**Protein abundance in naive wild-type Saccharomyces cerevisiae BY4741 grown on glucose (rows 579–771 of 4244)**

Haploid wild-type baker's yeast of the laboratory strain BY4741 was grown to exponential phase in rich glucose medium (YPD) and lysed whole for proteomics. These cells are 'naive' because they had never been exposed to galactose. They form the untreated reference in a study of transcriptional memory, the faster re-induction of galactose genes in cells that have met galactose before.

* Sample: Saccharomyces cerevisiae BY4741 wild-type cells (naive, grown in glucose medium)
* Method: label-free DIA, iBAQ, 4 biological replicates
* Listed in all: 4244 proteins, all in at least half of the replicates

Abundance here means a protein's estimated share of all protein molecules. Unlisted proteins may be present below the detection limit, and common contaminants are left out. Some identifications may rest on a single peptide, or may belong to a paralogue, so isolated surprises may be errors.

RPN12 (26S proteasome regulatory subunit RPN12) [P32496]: 0.014%; TIM9 (Mitochondrial import inner membrane translocase subunit TIM9) [O74700]: 0.014%; SPF1 (Endoplasmic reticulum transmembrane helix translocase) [P39986]: 0.014%; YCP4 (Flavoprotein-like protein YCP4) [P25349]: 0.014%; SEM1 (26S proteasome complex subunit SEM1) [O94742]: 0.014%; SEC21 (Coatomer subunit gamma) [P32074]: 0.014%; GPD2 (Glycerol-3-phosphate dehydrogenase [NAD(+)] 2, mitochondrial) [P41911]: 0.014%; SEC65 (Signal recognition particle subunit SEC65) [P29478]: 0.013%; PGM1 (Phosphoglucomutase 1) [P33401]: 0.013%; APE2 (Aminopeptidase 2, mitochondrial) [P32454]: 0.013%; YGR054W (Eukaryotic translation initiation factor 2A) [P53235]: 0.013%; URA4 (Dihydroorotase) [P20051]: 0.013%; NOP2 (25S rRNA (cytosine(2870)-C(5))-methyltransferase) [P40991]: 0.013%; YKT6 (Synaptobrevin homolog YKT6) [P36015]: 0.013%; CPA2 (Carbamoyl phosphate synthase arginine-specific large chain) [P03965]: 0.013%; TUF1 (Elongation factor Tu, mitochondrial) [P02992]: 0.013%; PDR16 (Phosphatidylinositol transfer protein PDR16) [P53860]: 0.013%; TIM13 (Mitochondrial import inner membrane translocase subunit TIM13) [P53299]: 0.013%; HXT3 (Low-affinity glucose transporter HXT3) [P32466]: 0.013%; FAA4 (Long-chain-fatty-acid--CoA ligase 4) [P47912]: 0.013%; ILV1 (Threonine dehydratase, mitochondrial) [P00927]: 0.013%; TRM112 (Multifunctional methyltransferase subunit TRM112) [P53738]: 0.013%.
RPL7B (Large ribosomal subunit protein uL30B) [Q12213]: 0.013%; NOP12 (Nucleolar protein 12) [Q08208]: 0.013%; ARI1 (NADPH-dependent aldehyde reductase ARI1) [P53111]: 0.013%; CHO1 (CDP-diacylglycerol--serine O-phosphatidyltransferase) [P08456]: 0.013%; BCY1 (cAMP-dependent protein kinase regulatory subunit) [P07278]: 0.013%; THO1 (Protein THO1) [P40040]: 0.013%; CPS1 (Carboxypeptidase S) [P27614]: 0.013%; ARC40 (Actin-related protein 2/3 complex subunit 1) [P38328]: 0.013%; NMD3 (60S ribosomal export protein NMD3) [P38861]: 0.013%; PRE2 (Proteasome subunit beta type-5) [P30656]: 0.013%; TRP3 (Multifunctional tryptophan biosynthesis protein) [P00937]: 0.013%; GCD7 (Translation initiation factor eIF2B subunit beta) [P32502]: 0.013%; YCR051W (Ankyrin repeat-containing protein YCR051W) [P25631]: 0.013%; RPN13 (26S proteasome regulatory subunit RPN13) [O13563]: 0.013%; RBG1 (Ribosome-interacting GTPase 1) [P39729]: 0.012%; CHC1 (Clathrin heavy chain) [P22137]: 0.012%; ERV25 (Endoplasmic reticulum vesicle protein 25) [P54837]: 0.012%; RPN1 (26S proteasome regulatory subunit RPN1) [P38764]: 0.012%; VTC2 (Vacuolar transporter chaperone complex subunit 2) [P43585]: 0.012%; CDC12 (Cell division control protein 12) [P32468]: 0.012%; AAH1 (Adenine deaminase) [P53909]: 0.012%; PRP43 (Pre-mRNA-splicing factor ATP-dependent RNA helicase PRP43) [P53131]: 0.012%.
MAP2 (Methionine aminopeptidase 2) [P38174]: 0.012%; ARO3 (Phospho-2-dehydro-3-deoxyheptonate aldolase, phenylalanine-inhibited) [P14843]: 0.012%; RPA49 (DNA-directed RNA polymerase I subunit RPA49) [Q01080]: 0.012%; RPB5 (DNA-directed RNA polymerases I, II, and III subunit RPABC1) [P20434]: 0.012%; NQM1 (Transaldolase NQM1) [P53228]: 0.012%; GSF2 (Glucose-signaling factor 2) [Q04697]: 0.012%; GCN20 (Protein GCN20) [P43535]: 0.012%; PUP1 (Proteasome subunit beta type-2) [P25043]: 0.012%; NPT1 (Nicotinate phosphoribosyltransferase) [P39683]: 0.012%; MDY2 (Ubiquitin-like protein MDY2) [Q12285]: 0.012%; RFA3 (Replication factor A protein 3) [P26755]: 0.012%; PGA3 (Plasma membrane-associated coenzyme Q6 reductase PGA3) [Q12746]: 0.012%; RPN6 (26S proteasome regulatory subunit RPN6) [Q12377]: 0.012%; SHP1 (UBX domain-containing protein 1) [P34223]: 0.012%; RPT4 (26S proteasome subunit RPT4) [P53549]: 0.012%; TUP1 (General transcriptional corepressor TUP1) [P16649]: 0.012%; AIP1 (Actin-interacting protein 1) [P46680]: 0.012%; SPT16 (FACT complex subunit SPT16) [P32558]: 0.012%; ERG1 (Squalene epoxidase ERG1) [P32476]: 0.012%; CAP1 (F-actin-capping protein subunit alpha) [P28495]: 0.012%; RDL2 (Thiosulfate sulfurtransferase RDL2, mitochondrial) [Q08742]: 0.012%; FSH1 (Family of serine hydrolases 1) [P38777]: 0.012%.
ALO1 (D-arabinono-1,4-lactone oxidase) [P54783]: 0.012%; DST1 (Transcription elongation factor S-II) [P07273]: 0.012%; YNR021W (UPF0674 endoplasmic reticulum membrane protein YNR021W) [P53723]: 0.012%; ERP2 (Protein ERP2) [P39704]: 0.012%; GIM5 (Prefoldin subunit 5) [Q04493]: 0.012%; GRX3 (Monothiol glutaredoxin-3) [Q03835]: 0.012%; RPL36A (Large ribosomal subunit protein eL36A) [P05745]: 0.012%; SRM1 (Guanine nucleotide exchange factor SRM1) [P21827]: 0.012%; ALD4 (Potassium-activated aldehyde dehydrogenase, mitochondrial) [P46367]: 0.012%; CRN1 (Coronin-like protein) [Q06440]: 0.012%; SEC63 (Protein translocation protein SEC63) [P14906]: 0.011%; EMC2 (ER membrane protein complex subunit 2) [P47133]: 0.011%; LYS20 (Homocitrate synthase, cytosolic isozyme) [P48570]: 0.011%; SAC1 (Phosphatidylinositol-3-phosphatase SAC1) [P32368]: 0.011%; SCD6 (Protein SCD6) [P45978]: 0.011%; RPT3 (26S proteasome regulatory subunit 6B homolog) [P33298]: 0.011%; NPC2 (Phosphatidylglycerol/phosphatidylinositol transfer protein) [Q12408]: 0.011%; DPH5 (Diphthine methyl ester synthase) [P32469]: 0.011%; UTP23 (rRNA-processing protein UTP23) [Q12339]: 0.011%; LSO2 (Protein LSO2) [Q3E772]: 0.011%; GAS5 (1,3-beta-glucanosyltransferase GAS5) [Q08193]: 0.011%; ERG9 (Squalene synthase ERG9) [P29704]: 0.011%.
SRP40 (Suppressor protein SRP40) [P32583]: 0.011%; DBP3 (ATP-dependent RNA helicase DBP3) [P20447]: 0.011%; NOP6 (Nucleolar protein 6) [Q07623]: 0.011%; RBL2 (Tubulin-specific chaperone A) [P48606]: 0.011%; ADE16 (Bifunctional purine biosynthesis protein ADE16) [P54113]: 0.011%; RET2 (Coatomer subunit delta) [P43621]: 0.011%; ERG3 (Delta(7)-sterol 5(6)-desaturase ERG3) [P32353]: 0.011%; YPT31 (GTP-binding protein YPT31/YPT8) [P38555]: 0.011%; PHB2 (Prohibitin-2) [P50085]: 0.011%; CDC3 (Cell division control protein 3) [P32457]: 0.011%; ESS1 (Peptidyl-prolyl cis-trans isomerase ESS1) [P22696]: 0.011%; RPN7 (26S proteasome regulatory subunit RPN7) [Q06103]: 0.011%; PWP1 (Periodic tryptophan protein 1) [P21304]: 0.011%; CDC10 (Cell division control protein 10) [P25342]: 0.011%; NIP1 (Eukaryotic translation initiation factor 3 subunit C) [P32497]: 0.011%; AIM45 (Probable electron transfer flavoprotein subunit alpha, mitochondrial) [Q12480]: 0.011%; SEC26 (Coatomer subunit beta) [P41810]: 0.011%; RVS167 (Reduced viability upon starvation protein 167) [P39743]: 0.011%; RPN2 (26S proteasome regulatory subunit RPN2) [P32565]: 0.01%; YET1 (Endoplasmic reticulum transmembrane protein 1) [P35723]: 0.01%; ACO2 (Homocitrate dehydratase, mitochondrial) [P39533]: 0.01%; GRE3 (NADPH-dependent aldose reductase GRE3) [P38715]: 0.01%.
HEM2 (Delta-aminolevulinic acid dehydratase) [P05373]: 0.01%; TOM20 (Mitochondrial import receptor subunit TOM20) [P35180]: 0.01%; XRN1 (5'-3' exoribonuclease 1) [P22147]: 0.01%; YOR283W (Broad-specificity phosphatase YOR283W) [Q12040]: 0.01%; NCS6 (Cytoplasmic tRNA 2-thiolation protein 1) [P53088]: 0.01%; MEU1 (S-methyl-5'-thioadenosine phosphorylase) [Q07938]: 0.01%; LSB3 (LAS seventeen-binding protein 3) [P43603]: 0.01%; MMS2 (Ubiquitin-conjugating enzyme variant MMS2) [P53152]: 0.01%; NOP15 (Ribosome biogenesis protein 15) [P53927]: 0.01%; AAP1 (Alanine/arginine aminopeptidase) [P37898]: 0.01%; NOG1 (Nucleolar GTP-binding protein 1) [Q02892]: 0.01%; KRR1 (KRR1 small subunit processome component) [P25586]: 0.0099%; EFM5 (Protein-lysine N-methyltransferase EFM5) [P53200]: 0.0099%; MDH3 (Malate dehydrogenase, peroxisomal) [P32419]: 0.0099%; RPA190 (DNA-directed RNA polymerase I subunit RPA190) [P10964]: 0.0099%; FKS1 (1,3-beta-glucan synthase component FKS1) [P38631]: 0.0098%; SEC24 (Protein transport protein SEC24) [P40482]: 0.0098%; ADE4 (Amidophosphoribosyltransferase) [P04046]: 0.0098%; UBP6 (Ubiquitin carboxyl-terminal hydrolase 6) [P43593]: 0.0098%; CDC37 (Hsp90 co-chaperone Cdc37) [P06101]: 0.0098%; SEC28 (Coatomer subunit epsilon) [P40509]: 0.0098%; NOP13 (Nucleolar protein 13) [P53883]: 0.0098%.
DDR48 (Stress protein DDR48) [P18899]: 0.0098%; MCK1 (Protein kinase MCK1) [P21965]: 0.0097%; ATP3 (ATP synthase subunit gamma, mitochondrial) [P38077]: 0.0097%; TAF14 (Transcription initiation factor TFIID subunit 14) [P35189]: 0.0097%; RBG2 (Ribosome-interacting GTPase 2) [P53295]: 0.0097%; MNP1 (Large ribosomal subunit protein bL12m) [P53163]: 0.0097%; LSM7 (LSM complex subunit LSM7) [P53905]: 0.0096%; CKS1 (Cyclin-dependent kinases regulatory subunit) [P20486]: 0.0096%; RPN9 (26S proteasome regulatory subunit RPN9) [Q04062]: 0.0095%; BUD20 (Bud site selection protein 20) [Q08004]: 0.0095%; LOC1 (60S ribosomal subunit assembly/export protein LOC1) [P43586]: 0.0095%; HEK2 (Heterogeneous nuclear rnp K-like protein 2) [P38199]: 0.0095%; RLP7 (Ribosome biogenesis protein RLP7) [P40693]: 0.0095%; COR1 (Cytochrome b-c1 complex subunit 1, mitochondrial) [P07256]: 0.0094%; DPL1 (Sphingosine-1-phosphate lyase) [Q05567]: 0.0094%; CIT1 (Citrate synthase, mitochondrial) [P00890]: 0.0094%; MRI1 (Methylthioribose-1-phosphate isomerase) [Q06489]: 0.0094%; GIM3 (Prefoldin subunit 4) [P53900]: 0.0093%; TPA1 (Prolyl 3,4-dihydroxylase TPA1) [P40032]: 0.0093%; YJL055W (LOG family protein YJL055W) [P47044]: 0.0093%; SRP14 (Signal recognition particle subunit SRP14) [P38985]: 0.0093%; SSP120 (Protein SSP120) [P39931]: 0.0093%.
TIM44 (Mitochondrial import inner membrane translocase subunit TIM44) [Q01852]: 0.0093%; HIS7 (Imidazole glycerol phosphate synthase hisHF) [P33734]: 0.0092%; TRM11 (tRNA (guanine(10)-N(2))-methyltransferase) [Q12463]: 0.0092%; MCY1 (Putative mitochondrial cysteine synthase) [P53206]: 0.0092%; LAP2 (Leucine aminopeptidase 2) [Q10740]: 0.0092%; HRP1 (Nuclear polyadenylated RNA-binding protein 4) [Q99383]: 0.0091%; KTR1 (Alpha-1,2 mannosyltransferase KTR1) [P27810]: 0.0091%; YCR087C-A (UPF0743 protein YCR087C-A) [P37263]: 0.0091%; CIC1 (Proteasome-interacting protein CIC1) [P38779]: 0.0091%; GLC8 (Protein GLC8) [P41818]: 0.0091%; ARC35 (Actin-related protein 2/3 complex subunit 2) [P53731]: 0.009%; SPT5 (Transcription elongation factor SPT5) [P27692]: 0.009%; SSO2 (Protein SSO2) [P39926]: 0.009%; NOP7 (Pescadillo homolog) [P53261]: 0.009%; OM14 (Mitochondrial outer membrane protein OM14) [P38325]: 0.009%; NIT3 (Omega-amidase NIT3) [P49954]: 0.0089%; PNO1 (Pre-rRNA-processing protein PNO1) [Q99216]: 0.0089%; LAP3 (Cysteine proteinase 1, mitochondrial) [Q01532]: 0.0089%; CDC42 (Cell division control protein 42) [P19073]: 0.0089%; RPA43 (DNA-directed RNA polymerase I subunit RPA43) [P46669]: 0.0089%; EDE1 (EH domain-containing and endocytosis protein 1) [P34216]: 0.0089%; NUP2 (Nucleoporin NUP2) [P32499]: 0.0089%.
SSE2 (Heat shock protein homolog SSE2) [P32590]: 0.0088%; ETR1 (Enoyl-[acyl-carrier-protein] reductase, mitochondrial) [P38071]: 0.0088%; PFD1 (Prefoldin subunit 1) [P46988]: 0.0088%; ZRC1 (Vacuolar zinc transporter ZRC1) [P20107]: 0.0088%; ERG27 (3-keto-steroid reductase ERG27) [Q12452]: 0.0087%; MCA1 (Metacaspase-1) [Q08601]: 0.0087%; BCP1 (Protein BCP1) [Q06338]: 0.0087%; TSL1 (Trehalose synthase complex regulatory subunit TSL1) [P38427]: 0.0087%; PMT1 (Dolichyl-phosphate-mannose--protein mannosyltransferase 1) [P33775]: 0.0087%; TIM10 (Mitochondrial import inner membrane translocase subunit TIM10) [P87108]: 0.0087%; TMA16 (Translation machinery-associated protein 16) [Q08687]: 0.0086%; RPA34 (DNA-directed RNA polymerase I subunit RPA34) [P47006]: 0.0086%; ACP1 (Acyl carrier protein, mitochondrial) [P32463]: 0.0086%; ADE2 (Phosphoribosylaminoimidazole carboxylase) [P21264]: 0.0086%; PAN1 (Actin cytoskeleton-regulatory complex protein PAN1) [P32521]: 0.0086%; HEM13 (Oxygen-dependent coproporphyrinogen-III oxidase) [P11353]: 0.0086%; BNA1 (3-hydroxyanthranilate 3,4-dioxygenase) [P47096]: 0.0086%.